== bacB – H2HPP isomerase in Bacillus subtilis [P39639] ==

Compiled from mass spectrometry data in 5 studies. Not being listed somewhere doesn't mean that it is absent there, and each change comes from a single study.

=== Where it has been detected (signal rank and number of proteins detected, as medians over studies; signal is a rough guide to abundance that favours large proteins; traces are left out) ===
- pellicle biofilm [no. 650 of 2500 (1 study)]
- cultured cells [no. 720 of 1600 (3 studies, 660 to 740)]

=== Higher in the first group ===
- Bacillus subtilis cultures grown in LB medium at 37 °C | 60 min at 54 °C vs before heat shock, wild type | quantified only in WT 60 min (n=3)
- pellicle biofilm of Bacillus subtilis NCIB 3610 | 20 h vs 8 h of biofilm growth | 2.6× (n=3)
- pellicle biofilm of Bacillus subtilis NCIB 3610 | 32 h vs 8 h of biofilm growth | 2.5× (n=3)